## GST6 Glutathione transferase in Hordeum vulgare

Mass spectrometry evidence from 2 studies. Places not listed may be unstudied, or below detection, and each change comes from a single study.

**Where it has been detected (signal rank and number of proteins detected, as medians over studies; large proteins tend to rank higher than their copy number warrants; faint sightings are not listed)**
• root [no. 26 of 1900 (1 study)]
• shoot [no. 80 of 1800 (1 study)]
• root tip [no. 960 of 3900 (1 study)]

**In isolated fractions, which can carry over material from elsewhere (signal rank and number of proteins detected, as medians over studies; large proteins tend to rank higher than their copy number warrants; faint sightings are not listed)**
• root tip, chromosome-depleted fraction [no. 480 of 4200 (1 study)]
• root tip, chromosomes [no. 810 of 3400 (1 study)]

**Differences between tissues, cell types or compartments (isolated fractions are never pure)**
• shoot vs root, untreated — Hordeum vulgare — 2x lower (n=3)